## RHTO_03923 (Glutathione S-transferase) in Rhodotorula toruloides

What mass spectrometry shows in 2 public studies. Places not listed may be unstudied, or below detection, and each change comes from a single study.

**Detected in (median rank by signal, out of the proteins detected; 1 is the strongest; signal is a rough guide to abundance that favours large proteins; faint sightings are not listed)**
• cultured cells  rank 1100 of 3000 (2 studies, 820 to 1400)

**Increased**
• Rhodotorula toruloides CBS 14 cells grown in batch bioreactor cultures under nitrogen limitation | xylose vs glucose as sole carbon source | 2.4-fold (n=3)

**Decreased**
• Rhodotorula toruloides cells grown on xylose in batch bioreactors | adapted strain with 20 mmol/L H2O2 (171 h) vs parental strain without H2O2 (168 h), both in late stationary phase | 1.8-fold (n=3)